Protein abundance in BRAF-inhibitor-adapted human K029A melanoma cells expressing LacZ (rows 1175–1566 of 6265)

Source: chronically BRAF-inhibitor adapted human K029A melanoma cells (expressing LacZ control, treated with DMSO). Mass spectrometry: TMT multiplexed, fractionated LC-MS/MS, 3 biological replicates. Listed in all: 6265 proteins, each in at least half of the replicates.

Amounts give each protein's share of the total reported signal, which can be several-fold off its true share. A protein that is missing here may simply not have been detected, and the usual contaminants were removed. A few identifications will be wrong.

  XPOT — 0.025%
  TUBA4A — 0.025%
  AKR1B1 — 0.025%
  UBE2K — 0.025%
  PAPOLA — 0.025%
  PDPR — 0.025%
  DNM2 — 0.025%
  SLMAP — 0.025%
  CUL3 — 0.025%
  DCAF1 — 0.025%
  PIK3C3 — 0.025%
  CASP4 — 0.025%
  PREB — 0.025%
  SRSF9 — 0.025%
  ECHDC1 — 0.025%
  OAS3 — 0.025%
  USP5 — 0.025%
  CIZ1 — 0.025%
  DHX16 — 0.025%
  CBFB — 0.025%
  PTPN12 — 0.025%
  CAPNS1 — 0.025%
  EIF2AK4 — 0.025%
  ATAD5 — 0.025%
  HMGA2 — 0.025%
  NDUFS3 — 0.025%
  MED1 — 0.025%
  PWP2 — 0.025%
  CHCHD2 — 0.025%
  TMX3 — 0.025%
  STARD13 — 0.025%
  MARCKSL1 — 0.025%
  WBP4 — 0.025%
  CALB2 — 0.025%
  HNRNPAB — 0.025%
  HM13 — 0.025%
  BAIAP2 — 0.025%
  SAMD9 — 0.025%
  VPS13C — 0.025%
  ACO2 — 0.025%
  HNRNPD — 0.025%
  DTYMK — 0.025%
  NFXL1 — 0.025%
  PFDN6 — 0.025%
  PRMT3 — 0.025%
  COTL1 — 0.025%
  MCMBP — 0.025%
  ATP6V1C1 — 0.025%
  COPS6 — 0.025%
  MTCL2 — 0.025%
  EML4 — 0.025%
  PRKRIP1 — 0.025%
  PSAP — 0.025%
  ORC5 — 0.025%
  ERCC2 — 0.025%
  VAPB — 0.025%
  LARP4 — 0.025%
  SLC7A5 — 0.024%
  RBM6 — 0.024%
  REXO2 — 0.024%
  CD109 — 0.024%
  ZFC3H1 — 0.024%
  PSMD8 — 0.024%
  TXNDC5 — 0.024%
  NOL11 — 0.024%
  UGGT1 — 0.024%
  RACGAP1 — 0.024%
  P4HA1 — 0.024%
  STK10 — 0.024%
  MTOR — 0.024%
  DNAJC9 — 0.024%
  PPIF — 0.024%
  LMO7 — 0.024%
  DCUN1D1 — 0.024%
  POLR3C — 0.024%
  OSBPL3 — 0.024%
  POLR3B — 0.024%
  TSFM — 0.024%
  PSME3 — 0.024%
  DDX19B — 0.024%
  ARMC6 — 0.024%
  DNAJC13 — 0.024%
  DDX56 — 0.024%
  ERP44 — 0.024%
  CLASP2 — 0.024%
  EMC8 — 0.024%
  PCNP — 0.024%
  KIF20B — 0.024%
  BOLA2-SMG1P6 — 0.024%
  USP34 — 0.024%
  NAP1L1 — 0.024%
  PRKACB — 0.024%
  CC2D1B — 0.024%
  ATP6V1E1 — 0.024%
  HSPA14 — 0.024%
  FASTKD5 — 0.024%
  KNTC1 — 0.024%
  GRB2 — 0.024%
  H2AX — 0.024%
  ATE1 — 0.024%
  SNAP23 — 0.024%
  KMT2D — 0.024%
  NME1-NME2 — 0.024%
  BUB3 — 0.024%
  CTTNBP2NL — 0.024%
  ESYT1 — 0.024%
  CDKN2AIP — 0.024%
  HGS — 0.024%
  TRMT1L — 0.024%
  CHID1 — 0.024%
  NFAT5 — 0.024%
  VBP1 — 0.024%
  HAUS7 — 0.024%
  ELP1 — 0.024%
  DNM3 — 0.024%
  RAB7A — 0.024%
  PSME2 — 0.024%
  SMIM12 — 0.024%
  ERBIN — 0.024%
  RANBP1 — 0.024%
  TRA2A — 0.024%
  GYS1 — 0.024%
  FUBP3 — 0.024%
  PUM1 — 0.024%
  FAF2 — 0.024%
  ZC3H4 — 0.024%
  CLPTM1L — 0.024%
  TXLNG — 0.024%
  VPS36 — 0.023%
  NACA — 0.023%
  HMGB3 — 0.023%
  USP10 — 0.023%
  CNN2 — 0.023%
  TES — 0.023%
  GTF3C4 — 0.023%
  PRIM1 — 0.023%
  GSTK1 — 0.023%
  KLC1 — 0.023%
  POLR1C — 0.023%
  GTF2F1 — 0.023%
  ACOT7 — 0.023%
  FHOD1 — 0.023%
  MFAP1 — 0.023%
  GLUD2 — 0.023%
  SERPINB8 — 0.023%
  RICTOR — 0.023%
  NSDHL — 0.023%
  DDX10 — 0.023%
  ATOX1 — 0.023%
  COPS4 — 0.023%
  SYNE1 — 0.023%
  PPP2R5D — 0.023%
  TATDN1 — 0.023%
  URB2 — 0.023%
  PDP1 — 0.023%
  SLC1A5 — 0.023%
  NUP37 — 0.023%
  SPARC — 0.023%
  ZNF598 — 0.023%
  NDUFAF4 — 0.023%
  OXA1L — 0.023%
  GLRX3 — 0.023%
  XRN1 — 0.023%
  NDUFS2 — 0.023%
  PQBP1 — 0.023%
  RAB3GAP1 — 0.023%
  TRMT1 — 0.023%
  ROCK1 — 0.023%
  UTP3 — 0.023%
  DCBLD2 — 0.023%
  SMPD4 — 0.023%
  TUT1 — 0.023%
  PACSIN3 — 0.023%
  HSD17B4 — 0.023%
  USP8 — 0.023%
  ATP1B3 — 0.023%
  BUD31 — 0.023%
  INPP5F — 0.023%
  ZFAND5 — 0.023%
  TPM3 — 0.023%
  THOC5 — 0.023%
  OSBP — 0.023%
  MEPCE — 0.023%
  GNAI2 — 0.023%
  RAB2B — 0.023%
  ATXN2L — 0.023%
  ESF1 — 0.023%
  PPP1R10 — 0.023%
  AGL — 0.023%
  AMPD2 — 0.023%
  SMARCA1 — 0.023%
  RPL24 — 0.023%
  SUGP1 — 0.023%
  RIOK2 — 0.023%
  FOCAD — 0.023%
  SOX5 — 0.023%
  RABGGTB — 0.023%
  SEC24D — 0.023%
  NAA50 — 0.023%
  CASC3 — 0.023%
  RSU1 — 0.023%
  MYO6 — 0.023%
  LSM7 — 0.023%
  SF1 — 0.023%
  HERC2 — 0.023%
  SRPK2 — 0.023%
  PITPNB — 0.023%
  MAVS — 0.023%
  RNH1 — 0.022%
  SYNE3 — 0.022%
  SUB1 — 0.022%
  PLIN2 — 0.022%
  EHD2 — 0.022%
  HLTF — 0.022%
  CAT — 0.022%
  VAPA — 0.022%
  IDE — 0.022%
  PHKB — 0.022%
  TUT7 — 0.022%
  USP36 — 0.022%
  PDE1C — 0.022%
  TPM4 — 0.022%
  ITGA6 — 0.022%
  ADSS2 — 0.022%
  RANBP3 — 0.022%
  TRIO — 0.022%
  TAGLN2 — 0.022%
  RBM10 — 0.022%
  ZNF622 — 0.022%
  EIF4E — 0.022%
  SCAF4 — 0.022%
  CPD — 0.022%
  BAZ2A — 0.022%
  NIPBL — 0.022%
  PCBP1 — 0.022%
  TRIR — 0.022%
  NSRP1 — 0.022%
  EXOC2 — 0.022%
  WDR11 — 0.022%
  CWC27 — 0.022%
  PRDX4 — 0.022%
  H3BNC9, Cytoplasmic polyadenylation element-binding protein 1 — 0.022%
  CDC42 — 0.022%
  CYP51A1 — 0.022%
  SEC23IP — 0.022%
  TJP1 — 0.022%
  PPWD1 — 0.022%
  NUDCD1 — 0.022%
  SRSF5 — 0.022%
  NFKB2 — 0.022%
  FOXK1 — 0.022%
  PML — 0.022%
  SRP72 — 0.022%
  PCLAF — 0.022%
  BRD2 — 0.022%
  UQCRB — 0.022%
  HNRNPA3 — 0.022%
  CDK5RAP2 — 0.022%
  RPS6KA1 — 0.022%
  LIMS1 — 0.022%
  RPL36 — 0.022%
  NAA25 — 0.022%
  CTR9 — 0.022%
  CPSF2 — 0.022%
  SPART — 0.022%
  GEMIN4 — 0.022%
  ESYT2 — 0.022%
  UFSP2 — 0.022%
  STT3B — 0.022%
  MCTS1 — 0.022%
  GSTP1 — 0.022%
  MT1L — 0.022%
  UGDH — 0.022%
  ERC1 — 0.022%
  CTSL — 0.022%
  KHDRBS3 — 0.022%
  MPRIP — 0.022%
  RPL13A — 0.022%
  ITGB4 — 0.022%
  KIF1B — 0.022%
  DTL — 0.022%
  HSPE1 — 0.022%
  NXF1 — 0.022%
  SOX10 — 0.022%
  MVP — 0.022%
  KANK1 — 0.022%
  TMA7 — 0.022%
  CAPN1 — 0.022%
  IRS2 — 0.022%
  PARN — 0.022%
  ATP2B1 — 0.022%
  RPL7L1 — 0.022%
  CAB39 — 0.021%
  UBE2O — 0.021%
  KIDINS220 — 0.021%
  PMM2 — 0.021%
  EBNA1BP2 — 0.021%
  POLR3D — 0.021%
  ITGB3 — 0.021%
  NDUFS6 — 0.021%
  GOLM2 — 0.021%
  DARS2 — 0.021%
  FEN1 — 0.021%
  PGLS — 0.021%
  OXSR1 — 0.021%
  VAMP3 — 0.021%
  NDUFB6 — 0.021%
  HSD17B12 — 0.021%
  SHMT1 — 0.021%
  MYO1B — 0.021%
  ARPP19 — 0.021%
  PPP4R3A — 0.021%
  TBCA — 0.021%
  DLGAP4 — 0.021%
  UBE2L3 — 0.021%
  ME1 — 0.021%
  CSNK2B — 0.021%
  CPOX — 0.021%
  CD74 — 0.021%
  TRMT5 — 0.021%
  TIGAR — 0.021%
  CHORDC1 — 0.021%
  ORC3 — 0.021%
  TIMM50 — 0.021%
  RAB1B — 0.021%
  NOMO2 — 0.021%
  BCLAF1 — 0.021%
  ITGA3 — 0.021%
  NOSIP — 0.021%
  RAB18 — 0.021%
  DNAJA2 — 0.021%
  RIN1 — 0.021%
  CHD1 — 0.021%
  DPP9 — 0.021%
  METTL3 — 0.021%
  E9PCH4, Rap guanine nucleotide exchange factor 6 — 0.021%
  MPG — 0.021%
  CWC25 — 0.021%
  RP9 — 0.021%
  THOC1 — 0.021%
  PBK — 0.021%
  INTS14 — 0.021%
  ADSL — 0.021%
  AARSD1 — 0.021%
  RASAL2 — 0.021%
  CPNE3 — 0.021%
  METTL2B — 0.021%
  POP1 — 0.021%
  SEC13 — 0.021%
  SNRPB — 0.021%
  PHLDB2 — 0.021%
  METAP2 — 0.021%
  APPL1 — 0.021%
  SRSF7 — 0.021%
  AASDHPPT — 0.021%
  NELFA — 0.021%
  LARP7 — 0.021%
  EIF2S1 — 0.021%
  FIGNL1 — 0.021%
  RPL26 — 0.021%
  DNAJB6 — 0.021%
  DNAJC8 — 0.021%
  EYA3 — 0.021%
  AMOTL1 — 0.021%
  RPS11 — 0.021%
  F8W031, DUF3456 domain-containing protein — 0.021%
  SLFN5 — 0.02%
  SNRNP40 — 0.02%
  RNPS1 — 0.02%
  RBBP7 — 0.02%
  NUDT5 — 0.02%
  SLBP — 0.02%
  RAB34 — 0.02%
  FKBP15 — 0.02%
  PPP1R18 — 0.02%
  CCN1 — 0.02%
  MAD1L1 — 0.02%
  SLC25A6 — 0.02%
  LOXL3 — 0.02%
  DIMT1 — 0.02%
  CHRAC1 — 0.02%
  ZNF655 — 0.02%
  YWHAH — 0.02%
  NHSL1 — 0.02%
  NDRG3 — 0.02%
  FLOT1 — 0.02%
  PTPN1 — 0.02%
  HAT1 — 0.02%
  LRRC40 — 0.02%
  CTSC — 0.02%
  PSMD3 — 0.02%
  TFAM — 0.02%